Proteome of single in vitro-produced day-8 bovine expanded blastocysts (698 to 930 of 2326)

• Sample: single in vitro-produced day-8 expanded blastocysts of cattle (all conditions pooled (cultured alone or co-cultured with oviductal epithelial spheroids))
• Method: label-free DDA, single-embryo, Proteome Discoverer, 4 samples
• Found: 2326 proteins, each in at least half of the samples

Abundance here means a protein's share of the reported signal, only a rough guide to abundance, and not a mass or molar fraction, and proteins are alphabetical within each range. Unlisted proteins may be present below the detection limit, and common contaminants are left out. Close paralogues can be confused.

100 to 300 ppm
Gene name	Protein
A0AAA9RYM6	Ladinin-1
A1BG	submitted name: Alpha-1-B glycoprotein
ACAD9	Complex I assembly factor ACAD9, mitochondrial
ALDH2	Aldehyde dehydrogenase, mitochondrial
APEX1	DNA-(apurinic or apyrimidinic site) endonuclease
ARPC1A	Actin-related protein 2/3 complex subunit 1A
ATP5ME	ATP synthase F(0) complex subunit e, mitochondrial
ATXN2L	submitted name: Ataxin 2 like
AURKA	non-specific serine/threonine protein kinase
CIRBP	Cold-inducible RNA-binding protein
CLTB	Clathrin light chain
COX5A	Cytochrome c oxidase subunit 5A, mitochondrial
COX5B	Cytochrome c oxidase subunit 5B, mitochondrial
COX6B1	Cytochrome c oxidase subunit 6B1
CUL3	Cullin-3
DDX18	ATP-dependent RNA helicase
DTYMK	dTMP kinase
E1BHM9	Large ribosomal subunit protein eL33
ECHS1	submitted name: Enoyl-CoA hydratase, short chain 1
EIF1AX	Eukaryotic translation initiation factor 4C
EIF3F	Eukaryotic translation initiation factor 3 subunit F
EIF5	Eukaryotic translation initiation factor 5
ENAH	Protein enabled homolog
FABP5	Fatty acid-binding protein 5
FARSB	Phenylalanine--tRNA ligase beta subunit
FXR1	RNA-binding protein FXR1
GCA	submitted name: Grancalcin
HNRNPH3	submitted name: Heteroous nuclear ribonucleoprotein H3
HSD17B4	Peroxisomal multifunctional enzyme type 2
HSPA2	Heat shock-related 70 kDa protein 2
IARS2	Isoleucine--tRNA ligase, mitochondrial
IGF2BP3	submitted name: Insulin like growth factor 2 mRNA binding protein 3
KPNA2	Importin subunit alpha
LMAN2	submitted name: LMAN2 protein
LONP1	Lon protease homolog, mitochondrial
MESD	LRP chaperone MESD
MTDH	submitted name: Metadherin
NUDT21	Cleavage and polyadenylation specificity factor subunit 5
NUTF2	Nuclear transport factor 2
OTUB1	Ubiquitin thioesterase
PAFAH1B1	Platelet-activating factor acetylhydrolase IB subunit alpha
PDLIM4	PDZ and LIM domain protein 4
PFKL	ATP-dependent 6-phosphofructokinase, liver type
PGM1	Phosphoglucomutase-1
PHGDH	D-3-phosphoglycerate dehydrogenase
PLAU	Urokinase-type plasminogen activator
PTGR1	Prostaglandin reductase 1
PTMA	Prothymosin alpha
PTRHD1	Putative peptidyl-tRNA hydrolase PTRHD1
RBM4	RNA-binding protein 4
RCN2	Reticulocalbin-2
RDH11	NADP-retinol dehydrogenase
RHOA	Transforming protein RhoA
RPL32	Large ribosomal subunit protein eL32
RPS27	Small ribosomal subunit protein eS27
RSL1D1	Ribosomal L1 domain-containing protein 1
RUVBL1	RuvB-like helicase
SF3B1	Splicing factor 3B subunit 1
SHOC2	Leucine-rich repeat protein SHOC-2
SLC25A15	Mitochondrial ornithine transporter 1
SLC2A1	Solute carrier family 2, facilitated glucose transporter member 1
SNRPN	Small nuclear ribonucleoprotein-associated protein N
SRSF9	Serine/arginine-rich splicing factor 9
SUPT16H	FACT complex subunit
SUPT5H	submitted name: SPT5 homolog, DSIF elongation factor subunit
THRAP3	submitted name: Thyroid hormone receptor associated protein 3
TMED9	Transmembrane emp24 domain-containing protein 9
TOMM70	Mitochondrial import receptor subunit TOM70
UBA2	SUMO-activating enzyme subunit 2
XPO1	Exportin-1

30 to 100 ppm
Gene	Protein name
A0A059NZ16	submitted name: HN1
A0A3Q1LPG0	Ig-like domain-containing protein
A0A3Q1LX83	Proteasome subunit alpha type
A0ABI0NL28	ATP synthase membrane subunit DAPIT, mitochondrial
ACADM	Medium-chain specific acyl-CoA dehydrogenase, mitochondrial
ACAT2	submitted name: Acetyl-CoA acetyltransferase 2
ACSL6	Long-chain-fatty-acid--CoA ligase
ACTR1A	Beta-centractin
AK3	GTP:AMP phosphotransferase AK3, mitochondrial
ALDH4A1	Multifunctional fusion protein
ALYREF	THO complex subunit 4
AP2M1	AP-2 complex subunit mu
AP3B1	AP-3 complex subunit beta-1
AP3D1	AP-3 complex subunit delta-1
API5	Apoptosis inhibitor 5
ARF6	ADP-ribosylation factor 6
BAX	Apoptosis regulator BAX
BCNT2	submitted name: Bucentaur-2
CAPN2	Calpain-2 catalytic subunit
CAT	Catalase
CD81	CD81 antigen
CDK1	Cyclin-dependent kinase 1
CLDN4	Claudin-4
COPG1	Coatomer subunit gamma
COX1	Cytochrome c oxidase subunit 1
CSNK2A1	Casein kinase II subunit alpha
CSNK2B	Casein kinase II subunit beta
CTSA	Carboxypeptidase
CYP2C89	submitted name: Cytochrome P450 family 2 subfamily C member 89
CYTB	Cytochrome b
DAB2	submitted name: DAB adaptor protein 2
DBNL	Drebrin-like protein
DDX39A	Spliceosome RNA helicase DDX39B
DHODH	Dihydroorotate dehydrogenase (quinone), mitochondrial
DNAJA1	DnaJ homolog subfamily A member 1
DNAJC3	DnaJ homolog subfamily C member 3
DNM1L	Dynamin-1-like protein
DRG1	Developmentally-regulated GTP-binding protein 1
EFHD2	EF-hand domain-containing protein D2
EIF2A	Eukaryotic translation initiation factor 2A
EIF3G	Eukaryotic translation initiation factor 3 subunit G
EIF3J	Eukaryotic translation initiation factor 3 subunit J
EIF3M	Eukaryotic translation initiation factor 3 subunit M
EIF4E	Eukaryotic translation initiation factor 4E
EIF4G2	Eukaryotic translation initiation factor 4 gamma 2
ESYT1	Extended synaptotagmin-1
F11R	Junctional adhesion molecule A
F1N0W3	Large ribosomal subunit protein uL22
FDPS	Farnesyl pyrophosphate synthase
FUCA1	Tissue alpha-L-fucosidase
G6PD	Glucose-6-phosphate 1-dehydrogenase
GCSH	Glycine cleavage system H protein, mitochondrial
GLA	Alpha-galactosidase
GNPDA1	Glucosamine-6-phosphate isomerase
GNS	N-acetylglucosamine-6-sulfatase
GRHPR	Glyoxylate reductase/hydroxypyruvate reductase
GRPEL1	GrpE protein homolog 1, mitochondrial
GSR	Glutathione reductase
GYG1	glycogenin glucosyltransferase
H2AFX	Histone H2A
HAPLN3	Hyaluronan and proteoglycan link protein 3
HARS1	Histidine--tRNA ligase, cytoplasmic
ITGA5	Integrin alpha-5
LOC100295712	Tubulin alpha chain
LOC112447087	Phosphoglycerate mutase
LOC132344161	Cytochrome c oxidase subunit 6C
LRRFIP1	submitted name: LRR binding FLII interacting protein 1
LUZP1	submitted name: Leucine zipper protein 1
MACF1	submitted name: Microtubule actin crosslinking factor 1
MARCKSL1	MARCKS-related protein
ME1	Malic enzyme
MIF	Macrophage migration inhibitory factor
MSH2	DNA mismatch repair protein
MTHFD2	Methenyltetrahydrofolate cyclohydrolase
MYH14	submitted name: Myosin heavy chain 14
MYL9	submitted name: Myosin light chain 9
NAA15	submitted name: N-alpha-acetyltransferase 15, NatA auxiliary subunit
NDUFA10	NADH dehydrogenase [ubiquinone] 1 alpha subcomplex subunit 10, mitochondrial
NDUFB10	NADH dehydrogenase [ubiquinone] 1 beta subcomplex subunit 10
NDUFC2	NADH dehydrogenase [ubiquinone] 1 subunit C2
NDUFS1	NADH-ubiquinone oxidoreductase 75 kDa subunit, mitochondrial
NDUFV1	NADH dehydrogenase [ubiquinone] flavoprotein 1, mitochondrial
NOP2	Nucleolar protein 1
NPC1	submitted name: NPC intracellular cholesterol transporter 1
NUP93	Nuclear pore complex protein Nup93
OLA1	Obg-like ATPase 1
OSTF1	Osteoclast-stimulating factor 1
PARL	Presenilin-associated rhomboid-like protein, mitochondrial
PCMT1	Protein-L-isoaspartate O-methyltransferase
PDAP1	submitted name: PDGFA associated protein 1
PDHX	Dihydrolipoamide acetyltransferase component of pyruvate dehydrogenase complex
PFDN2	Prefoldin subunit 2
PGM2	submitted name: PGM2 protein
PITPNA	Phosphatidylinositol transfer protein alpha isoform
PITPNB	Phosphatidylinositol transfer protein beta isoform
PPP1CA	Serine/threonine-protein phosphatase PP1-alpha catalytic subunit
PRKCSH	Glucosidase 2 subunit beta
PRMT5	Protein arginine N-methyltransferase 5
PRPS1	Ribose-phosphate pyrophosphokinase 1
PRPSAP1	submitted name: Phosphoribosyl pyrophosphate synthetase associated protein 1
PSMA1	Proteasome subunit alpha type-1
PSMA3	Proteasome subunit alpha type
PSMC3	26S proteasome regulatory subunit 6A
PSMC4	26S proteasome regulatory subunit 6B
PSMD7	26S proteasome non-ATPase regulatory subunit 7
PSMD8	26S proteasome non-ATPase regulatory subunit 8
PSPC1	Paraspeckle component 1
PSPH	Phosphoserine phosphatase
PTMS	submitted name: Parathymosin
RAB1A	small monomeric GTPase
RBBP4	Histone-binding protein RBBP4
RBM39	submitted name: RNA binding motif protein 39
RBM8A	RNA-binding protein 8A
RER1	Protein RER1
REXO2	Oligoribonuclease, mitochondrial
RNH1	Ribonuclease inhibitor
S100A10	Protein S100-A10
SARNP	SAP domain-containing ribonucleoprotein
SCARB2	submitted name: Scavenger receptor class B member 2
SCIN	Scinderin
SCPEP1	Carboxypeptidase
SDC4	Syndecan
SDHB	Succinate dehydrogenase [ubiquinone] iron-sulfur subunit, mitochondrial
SEC13	Protein SEC13 homolog
SEC22B	Vesicle-trafficking protein SEC22b
SEC31A	Protein transport protein Sec31A
SF3A1	Splicing factor 3A subunit 1
SLC25A11	Mitochondrial 2-oxoglutarate/malate carrier protein
SLC25A12	submitted name: Solute carrier family 25 member 12
SLC25A20	Mitochondrial carnitine/acylcarnitine carrier protein
SLC2A5	Solute carrier family 2, facilitated glucose transporter member 5
SMC4	Structural maintenance of chromosomes protein
SNRNP70	U1 small nuclear ribonucleoprotein 70 kDa
SNRPB2	U1 small nuclear ribonucleoprotein A
SNU13	NHP2-like protein 1
SNX1	Sorting nexin-1
SNX2	Sorting nexin-2
SRRM2	submitted name: Serine/arginine repetitive matrix 2
SRSF10	submitted name: Serine and arginine rich splicing factor 10
SSRP1	FACT complex subunit SSRP1
STAU1	Double-stranded RNA-binding protein Staufen homolog 1
SUCLG1	Succinate--CoA ligase
TAF15	submitted name: TATA-box binding protein associated factor 15
TBCA	Tubulin-specific chaperone A
TIMM44	Mitochondrial import inner membrane translocase subunit TIM44
TM9SF3	Transmembrane 9 superfamily member
TMED7	submitted name: Transmembrane p24 trafficking protein 7
TMOD3	submitted name: Tropomodulin 3
TMPO	submitted name: Thymopoietin
TPR	Nucleoprotein TPR
TRA2B	Transformer-2 protein homolog beta
TRAM1	Translocating chain-associated membrane protein 1
U2AF1	submitted name: U2 small nuclear RNA auxiliary factor 1
U2AF2	Splicing factor U2AF subunit
UBE2E1	E2 ubiquitin-conjugating enzyme
UBE2K	submitted name: Ubiquitin conjugating enzyme E2 K
UBR4	submitted name: Ubiquitin protein ligase E3 component n-recognin 4
VAMP3	submitted name: Vesicle associated membrane protein 3
VAPB	Vesicle-associated membrane protein-associated protein B
VARS1	Valine--tRNA ligase
VPS29	Vacuolar protein sorting-associated protein 29
YJEFN3	NADH dehydrogenase [ubiquinone] 1 alpha subcomplex subunit 13
YKT6	Synaptobrevin homolog YKT6